# Homo sapiens 26S proteasome non-ATPase regulatory subunit 10 (PSMD10) (entries 1 to 285 of 856)

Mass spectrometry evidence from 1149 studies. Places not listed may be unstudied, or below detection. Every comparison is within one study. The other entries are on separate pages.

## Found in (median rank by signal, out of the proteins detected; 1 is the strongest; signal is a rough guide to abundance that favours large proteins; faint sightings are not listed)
• double-positive cells | no. 310 of 5800 (1 study)
• telencephalic organoids | no. 320 of 5900 (1 study)
• neurons | no. 340 of 5800 (1 study)
• 2-cell embryo | no. 360 of 6100 (1 study)
• germinal vesicle oocytes | no. 360 of 6000 (1 study)
• LNCaP AI cells | no. 470 of 6700 (1 study)
• mammary epithelial and breast cancer cell lines | no. 520 of 4300 (1 study)
• blastocyst | no. 620 of 5800 (1 study)
• EA.hy926 cells | no. 800 of 7900 (2 studies, 390 to 1200)
• patient-derived glioblastoma cells | no. 590 of 4100 (1 study)
• oocytes | no. 420 of 1900 (1 study)
• SU-DIPGXIII cells | no. 500 of 2600 (1 study)
• KARPAS-45 cells | no. 570 of 3400 (1 study)
• bronchial epithelial cells | no. 670 of 4600 (2 studies, 390 to 950)
• vertebra bone marrow | no. 750 of 5400 (1 study)
• pelvis bone marrow | no. 770 of 5500 (1 study)
• Huh7 xenograft tumor (Homo sapiens with Mus musculus) | no. 690 of 4400 (1 study)
• NT2-D1 cells | no. 730 of 4800 (1 study)
• teratoma | no. 620 of 3400 (1 study)
• HMEC-1 cells | no. 620 of 3300 (1 study)
• mobilized peripheral blood CD34+ cells | no. 980 of 8300 (1 study)
• CD34+ hematopoietic stem/progenitor cells | no. 900 of 7000 (1 study)
• iPSC-derived myoblasts | no. 820 of 5700 (1 study)
• MCF7-TR cells | no. 390 of 1300 (1 study)
• SW620 cells | no. 790 of 5000 (6 studies, 390 to 1900)
• BT40 cells | no. 780 of 4600 (1 study)
• OPM-2 cells | no. 1100 of 8100 (1 study)
• OECM-1 cells | no. 960 of 6700 (1 study)
• stem cell-derived cardiomyocyte aggregates | no. 750 of 4000 (1 study)
• A549-ACE2 cells (Homo sapiens with Severe acute respiratory syndrome coronavirus 2) | no. 900 of 5700 (3 studies, 610 to 3900)
• stem cell-derived islets | no. 820 of 4700 (1 study)
• bronchial epithelial cells (Homo sapiens with Severe acute respiratory syndrome-related coronavirus) | no. 880 of 5400 (1 study)
• lung microvascular endothelial cells | no. 810 of 4600 (1 study)
• skull bone marrow | no. 800 of 4300 (1 study)
• lymphoma cell lines | no. 1200 of 9100 (1 study)
• EBC-1 cells | no. 870 of 5000 (2 studies, 760 to 980)
• A549-ACE2 cells (Homo sapiens with Severe acute respiratory syndrome-related coronavirus) | no. 940 of 5700 (1 study)
• Expi293F cells | no. 730 of 3400 (1 study)
• leukemic stem/progenitor cells | no. 1100 of 7800 (1 study)
• red blood cells | no. 360 of 800 (4 studies, 150 to 390)
• cartilage chondrocytes | no. 710 of 3100 (1 study)
• brainstem organoids | no. 700 of 3000 (1 study)
• type 2 skeletal muscle fibers | no. 560 of 1900 (1 study)
• skin tumor | no. 1000 of 6500 (1 study)
• iPSC-derived midbrain dopaminergic neurons | no. 1100 of 6800 (2 studies, 500 to 1600)
• blood | no. 400 of 950 (3 studies, 330 to 600)
• microglia | no. 1100 of 7200 (1 study)
• pelvis | no. 970 of 5400 (1 study)
• bronchial epithelial cells (Homo sapiens with Severe acute respiratory syndrome coronavirus 2) | no. 970 of 5400 (1 study)
• H1792 cells | no. 710 of 2900 (1 study)
• cerebral organoids | no. 970 of 5400 (9 studies, middle half 700 to 1600)
• A549-ACE2 cells | no. 1000 of 5700 (3 studies, 600 to 3900)
• hippocampal graft (Homo sapiens with Mus musculus) | no. 1200 of 7600 (1 study)
• choroid plexus organoids | no. 1100 of 6300 (1 study)
• HEK293T cells | no. 980 of 5200 (47 studies, middle half 760 to 1400)
• ES-2 cells | no. 950 of 4800 (1 study)
• LGG275 astrocytoma cells | no. 1000 of 5300 (1 study)
• meibomian gland carcinoma cells | no. 840 of 3800 (1 study)
• differentiated neural progenitor cells | no. 1100 of 5900 (1 study)
• bone marrow reticulocytes | no. 580 of 1700 (1 study)
• LOUCY cells | no. 840 of 3600 (1 study)
• reticulocytes | no. 480 of 1200 (1 study)
• NCI-H292 cells | no. 1100 of 6000 (1 study)
• bronchoalveolar lavage fluid | no. 600 of 1800 (1 study)
• iPSC-derived cardiac cells | no. 1200 of 6800 (1 study)
• 293T cells (Homo sapiens with Severe acute respiratory syndrome coronavirus 2) | no. 1200 of 7600 (1 study)
• myoblasts | no. 830 of 3400 (1 study)
• HEK293T cells (Homo sapiens with Severe acute respiratory syndrome coronavirus 2) | no. 1000 of 5200 (1 study)
• mammary xenograft tumor (Homo sapiens with Mus musculus) | no. 1300 of 8100 (1 study)
• PEER cells | no. 840 of 3400 (1 study)
• prostate cancer organoids | no. 1200 of 7100 (1 study)
• CCRF-CEM cells | no. 880 of 3600 (1 study)
• 293T cells | no. 1100 of 5400 (2 studies, 940 to 1200)
• SGBS preadipocytes | no. 740 of 2600 (1 study)
• Caki-1 cells | no. 850 of 3400 (1 study)
• HSB-2 cells | no. 850 of 3300 (1 study)
• myoblasts (Homo sapiens with Zika virus) | no. 850 of 3300 (1 study)
• pancreatic stellate cells | no. 760 of 2600 (2 studies, 700 to 820)
• retinal pigment epithelium | no. 1300 of 7100 (1 study)
• low-grade serous ovarian carcinoma cell lines | no. 1100 of 5500 (1 study)
• SET-2 cells | no. 1200 of 5900 (1 study)
• iPSC-derived podocytes | no. 880 of 3400 (1 study)
• iPSC-derived astrocytes (Homo sapiens with JC polyomavirus) | no. 1300 of 7600 (1 study)
• PANC-1 and stellate cell co-culture | no. 720 of 2200 (1 study)
• vertebra | no. 1200 of 5700 (1 study)
• OVSAHO cells | no. 1100 of 5000 (1 study)
• type 1 skeletal muscle fibers | no. 670 of 1900 (1 study)
• NIH:OVCAR-3 cells | no. 1100 of 4900 (1 study)
• PC-3 cells | no. 1200 of 5800 (10 studies, middle half 1100 to 1600)
• MDA-MB-468 cells | no. 1200 of 5600 (5 studies, 870 to 1500)
• RS4;11 cells | no. 1200 of 5800 (1 study)
• RCC4 cells | no. 1300 of 6300 (1 study)
• neural progenitor cells | no. 1200 of 5700 (5 studies, 320 to 2300)
• ALL-SIL cells | no. 920 of 3300 (1 study)
• iPSC-derived retinal pigment epithelium | no. 1400 of 7600 (1 study)
• NT2 cells | no. 1200 of 6100 (2 studies, 940 to 1600)
• K029A cells | no. 1300 of 6600 (1 study)
• CD4+CCR6+ T cells | no. 1100 of 5000 (1 study)
• P12-ICHIKAWA cells | no. 940 of 3300 (1 study)
• lens | no. 490 of 880 (2 studies, 440 to 530)
• KM12 cells | no. 1100 of 4300 (1 study)
• mural thrombus | no. 680 of 1700 (1 study)
• A549 cells (Homo sapiens with Influenza A virus) | no. 1400 of 7100 (4 studies, 1200 to 3000)
• cortical organoids | no. 1100 of 4800 (5 studies, 780 to 2200)
• SUP-T1 cells | no. 860 of 2700 (2 studies, 600 to 1100)
• 22Rv1 cells | no. 1200 of 5100 (7 studies, 950 to 2700)
• ABC-1 cells | no. 970 of 3300 (1 study)
• OCI cells | no. 900 of 2900 (1 study)
• T-ALL cells | no. 1200 of 4800 (2 studies, 1100 to 1200)
• iPSC-derived cardiomyocyte differentiation culture | no. 1100 of 4400 (1 study)
• patient-derived tumoroids | no. 1400 of 6600 (1 study)
• SK-MEL-147 cells | no. 1500 of 8000 (1 study)
• PL-21 cells | no. 1300 of 5700 (1 study)
• skin organoid epidermis | no. 1400 of 7100 (1 study)
• LP-1 cells | no. 1600 of 8100 (1 study)
• IGROV1 cells | no. 1200 of 5200 (1 study)
• MOLT-16 cells | no. 1000 of 3400 (1 study)
• SK-OV-3 cells | no. 1100 of 3900 (5 studies, 650 to 1900)
• HPAF-II cells | no. 1100 of 3800 (2 studies, 980 to 1200)
• peripheral blood leukocytes | no. 1100 of 4100 (1 study)
• prostate tumor xenograft | no. 670 of 1500 (1 study)
• HK-2 cells (Homo sapiens with Severe acute respiratory syndrome coronavirus 2) | no. 1100 of 4300 (1 study)
• articular chondrocytes | no. 1500 of 7200 (1 study)
• A431/CCKBR cells | no. 1000 of 3500 (1 study)
• MFM223 and MDA-MB-231 cells | no. 1500 of 6900 (1 study)
• NCI-H1975 cells | no. 1300 of 5500 (2 studies, 780 to 1800)
• infrarenal aorta | no. 850 of 2300 (1 study)
• cultured adipocytes | no. 1400 of 6000 (1 study)
• luminal progenitor cells | no. 1400 of 5800 (1 study)
• tumor interstitial fluid | no. 840 of 2200 (1 study)
• brain organoids (Homo sapiens with Oropouche virus) | no. 1300 of 5200 (1 study)
• U251 cells | no. 1300 of 5400 (3 studies, 1100 to 1400)
• HPB-ALL cells | no. 1000 of 3200 (1 study)
• NCI-H1568 cells | no. 1500 of 7200 (1 study)
• iPSC-derived neuronal cells | no. 1600 of 7600 (1 study)
• A431 cells | no. 1600 of 7900 (3 studies, 1000 to 4700)
• HEK293A cells | no. 1200 of 4400 (1 study)
• hTERT RPE-1 cells | no. 1500 of 7100 (3 studies, 960 to 2800)
• HUVEC | no. 1400 of 6300 (6 studies, 650 to 4000)
• LS180 cells | no. 1900 of 11000 (1 study)
• ECRF24 cells | no. 1000 of 3300 (1 study)
• A549-hACE2 cells | no. 1500 of 6700 (1 study)
• HFFF-TERT fibroblasts (Homo sapiens with human cytomegalovirus) | no. 1400 of 5800 (1 study)
• HMy2.C1R cells | no. 1600 of 7700 (1 study)
• A549-hACE2 cells (Homo sapiens with Severe acute respiratory syndrome coronavirus 2) | no. 1500 of 6700 (1 study)
• HEK293 cells | no. 1400 of 5500 (52 studies, middle half 1100 to 1900)
• LS1034 cells | no. 1600 of 7900 (1 study)
• A549 cells (Homo sapiens with Severe acute respiratory syndrome coronavirus 2) | no. 1200 of 4500 (3 studies, 550 to 1800)
• subcutaneous adipose tissue | no. 1200 of 3900 (3 studies, 1000 to 1300)
• myotubes | no. 1300 of 4800 (1 study)
• HGEK-16 gingival keratinocytes (Homo sapiens with Aggregatibacter aphrophilus with Aggregatibacter actinomycetemcomitans) | no. 1100 of 3300 (1 study)
• SIG-M5 cells | no. 1400 of 5800 (1 study)
• Caki-2 cells | no. 1100 of 3300 (1 study)
• HGEK-16 gingival keratinocytes (Homo sapiens with Aggregatibacter aphrophilus) | no. 1100 of 3300 (1 study)
• endothelial cells | no. 1200 of 4300 (1 study)
• Jurkat cells | no. 1400 of 5900 (18 studies, middle half 900 to 1800)
• stratum corneum | no. 1100 of 3500 (1 study)
• Ewing sarcoma cells | no. 1600 of 7300 (1 study)
• Panc-1 cells | no. 1400 of 5600 (8 studies, middle half 1100 to 1700)
• memory T cells | no. 1400 of 5500 (1 study)
• SK-MEL-239 cells | no. 1300 of 4700 (1 study)
• HUVEC-CS cells | no. 1500 of 5900 (1 study)
• lung tumor | no. 1300 of 4700 (5 studies, 850 to 2500)
• dental pulp stem cells | no. 1200 of 4400 (1 study)
• H9 embryonic stem cells | no. 1300 of 4600 (1 study)
• OMM2.5 cells | no. 1100 of 3400 (1 study)
• cultured cancer cells | no. 1700 of 8300 (1 study)
• meningioma | no. 770 of 1600 (2 studies, 690 to 840)
• MOLM-13 cells | no. 1500 of 5800 (3 studies, 1300 to 1900)
• SaOS-2 cells | no. 1400 of 5400 (2 studies, 920 to 1900)
• U937 cells | no. 1400 of 5400 (6 studies, 1100 to 1900)
• SNU-423 cells | no. 1600 of 6600 (1 study)
• MKN cells | no. 920 of 2200 (1 study)
• cardiac endothelial cells | no. 1800 of 8400 (1 study)
• WM239A cells | no. 1600 of 7200 (1 study)
• mature monocyte-derived dendritic cells | no. 1200 of 3800 (1 study)
• macrophages | no. 1200 of 3900 (1 study)
• monocyte-derived dendritic cells | no. 910 of 2100 (1 study)
• CaOV3 cells | no. 1400 of 5000 (1 study)
• neural stem cell spheroids | no. 1000 of 2600 (1 study)
• HFE cells | no. 820 of 1700 (1 study)
• SNU-475 cells | no. 640 of 1000 (1 study)
• A549 cells (Homo sapiens with Influenza B virus) | no. 1500 of 5300 (1 study)
• N/TERT keratinocytes | no. 1400 of 4700 (1 study)
• hepatic progenitor cells | no. 1200 of 3400 (1 study)
• Kasumi-1 cells | no. 1300 of 4500 (3 studies, 1000 to 1700)
• head and neck squamous cell carcinoma tumor | no. 1900 of 9200 (1 study)
• KBM-7 cells | no. 1700 of 7500 (1 study)
• MM6 cells | no. 1500 of 5900 (1 study)
• HPNE cells | no. 1400 of 4900 (1 study)
• UT-7 cells | no. 1500 of 5900 (1 study)
• hematopoietic stem cells | no. 1200 of 3500 (1 study)
• A-498 cells | no. 1500 of 5300 (2 studies, 880 to 2100)
• thymus | no. 1100 of 3100 (1 study)
• SKOV3-IP1 cells | no. 1600 of 6300 (1 study)
• 2102Ep cells | no. 1100 of 3200 (1 study)
• tear fluid and conjunctival cells | no. 670 of 1100 (1 study)
• LNCaP cells | no. 1600 of 6000 (7 studies, 790 to 3000)
• skin mast cells | no. 1100 of 2900 (1 study)
• QBI-293 cells | no. 1700 of 7000 (1 study)
• Hs68 cells | no. 690 of 1200 (1 study)
• monocyte-derived mature dendritic cells | no. 1300 of 3900 (1 study)
• LNCaP-abl cells | no. 890 of 1900 (1 study)
• THP-1 cells (Homo sapiens with Semliki Forest virus) | no. 1400 of 4900 (1 study)
• umbilical cord blood | no. 960 of 2200 (1 study)
• BT-549 cells | no. 1600 of 5900 (4 studies, 1500 to 1600)
• OCI-AML3 cells | no. 1400 of 4300 (3 studies, 1300 to 1500)
• ACHN cells | no. 1200 of 3400 (1 study)
• A549 cells | no. 1600 of 6300 (28 studies, middle half 1200 to 2700)
• B cells | no. 1400 of 4900 (2 studies, 190 to 2700)
• RPMI-8226 cells | no. 1400 of 4900 (3 studies, 1100 to 2000)
• thrombus | no. 990 of 2300 (1 study)
• mature monocyte-derived dendritic cells (Homo sapiens with human herpesvirus 1) | no. 1300 of 3800 (1 study)
• pancreatic tumor | no. 1500 of 5100 (4 studies, 1400 to 3900)
• U1 cells (Homo sapiens with Human immunodeficiency virus 1) | no. 1700 of 6400 (1 study)
• prostate | no. 1400 of 4700 (2 studies, 1100 to 1800)
• acute myeloid leukemia cells | no. 1400 of 4300 (1 study)
• KGN cells | no. 1300 of 4100 (3 studies, 1300 to 1500)
• HaCaT cells (Homo sapiens with Human alphaherpesvirus 1) | no. 1600 of 5800 (1 study)
• Calu-3 cells (Homo sapiens with Severe acute respiratory syndrome coronavirus 2) | no. 1800 of 7400 (4 studies, 1500 to 3000)
• naive T cells | no. 1500 of 5400 (1 study)
• SK-N-SH cells (Homo sapiens with Severe acute respiratory syndrome coronavirus 2) | no. 1400 of 4600 (1 study)
• ME-1 cells | no. 1600 of 5800 (1 study)
• KG-1a cells | no. 1600 of 6000 (1 study)
• craniopharyngioma | no. 1500 of 5300 (1 study)
• HBEC3-KT cells | no. 1500 of 4600 (1 study)
• SD-1 cells | no. 1600 of 5700 (1 study)
• HCA2 fibroblasts | no. 950 of 2000 (1 study)
• monocyte-derived mature dendritic cells (Homo sapiens with Human alphaherpesvirus 2) | no. 1300 of 3900 (1 study)
• muscle-tendon tissue | no. 1200 of 3000 (1 study)
• monocyte-derived mature dendritic cells (Homo sapiens with Human alphaherpesvirus 1) | no. 1300 of 3900 (1 study)
• B-ALL cells | no. 920 of 1800 (1 study)
• Hs 766T cells | no. 1100 of 2400 (2 studies, 1000 to 1100)
• SKM-1 cells | no. 1700 of 6000 (1 study)
• EOL-1 cells | no. 1700 of 5900 (1 study)
• endometrium | no. 1400 of 4000 (1 study)
• BLM cells | no. 1900 of 7700 (1 study)
• aortic endothelial cells | no. 1700 of 6100 (2 studies, 980 to 2400)
• embryonic stem cells | no. 1800 of 7100 (6 studies, 680 to 4500)
• LM3 cells | no. 1600 of 5300 (1 study)
• H226 cells | no. 1200 of 3100 (1 study)
• mesenchymal stem cells | no. 1700 of 6300 (3 studies, 1100 to 2100)
• adipose tissue mast cells | no. 1200 of 3000 (1 study)
• mature monocyte-derived dendritic cells (Homo sapiens with human herpesvirus 2) | no. 1400 of 3800 (1 study)
• cancer cell lines | no. 1800 of 6900 (2 studies, 1600 to 2100)
• 143B cells | no. 1500 of 4500 (1 study)
• liver sinusoidal endothelial cells | no. 1800 of 6800 (1 study)
• induced pluripotent stem cells | no. 1900 of 7700 (15 studies, middle half 1600 to 3600)
• glioblastoma stem cells | no. 1300 of 3400 (1 study)
• SW480 cells | no. 1800 of 6900 (7 studies, 950 to 2700)
• Mono-Mac-6 cells | no. 1700 of 6000 (1 study)
• KG-1 cells | no. 1700 of 6000 (1 study)
• internal thoracic artery endothelial cells | no. 1200 of 3000 (1 study)
• MDA-MB-436 cells | no. 900 of 1600 (1 study)
• cardiac microtissue | no. 1300 of 3300 (1 study)
• blood platelets | no. 1400 of 4100 (1 study)
• 786-O cells | no. 1000 of 2200 (1 study)
• retina | no. 1400 of 4100 (2 studies, 1300 to 1600)
• kidney endothelial cells | no. 2100 of 8500 (1 study)
• kidney tubular epithelial cells | no. 2200 of 9200 (1 study)
• platelets | no. 1300 of 3300 (4 studies, 1000 to 1900)
• lentoid bodies | no. 2100 of 8700 (1 study)
• H1688 cells | no. 1100 of 2200 (1 study)
• chronic lymphocytic leukemia cells | no. 1300 of 3400 (2 studies, 1200 to 1500)
• NCI-H660 cells | no. 2200 of 9500 (1 study)
• WM-266-4 cells | no. 1100 of 2500 (1 study)
• SeAx cells | no. 1300 of 3500 (1 study)
• pericytes (Homo sapiens with Severe acute respiratory syndrome coronavirus 2) | no. 1800 of 6500 (1 study)
• alveolar type 2 epithelial cells | no. 1200 of 2600 (1 study)
• SCC61 cells | no. 1300 of 3300 (1 study)
• monocyte-derived macrophages | no. 1600 of 5000 (8 studies, middle half 1000 to 1800)
• BEAS-2B cells | no. 1600 of 5100 (2 studies, 1400 to 1900)
• bone marrow mesenchymal progenitor cells | no. 1300 of 3500 (1 study)
• circulating osteoprogenitor cells | no. 1200 of 2900 (1 study)
• ovarian tumor | no. 2000 of 7300 (3 studies, 1700 to 2200)
• BJ-5ta cells | no. 1800 of 6400 (1 study)
• LPS141 cells | no. 1900 of 6600 (1 study)
• GAMG cells | no. 1900 of 7000 (2 studies, 1200 to 2600)
• keratinocytes | no. 1500 of 4100 (6 studies, 950 to 2600)
• blood serum | no. 840 of 1300 (1 study)
• fibroblasts (Homo sapiens with human cytomegalovirus) | no. 1900 of 6600 (1 study)
• umbilical vein endothelial cells | no. 1500 of 4100 (6 studies, 820 to 1900)
• H4 neuroglioma cells | no. 1400 of 3500 (1 study)
• JHOC-5 cells | no. 1900 of 6900 (2 studies, 980 to 2900)
• pluripotent stem cell-derived neurons | no. 1500 of 4100 (1 study)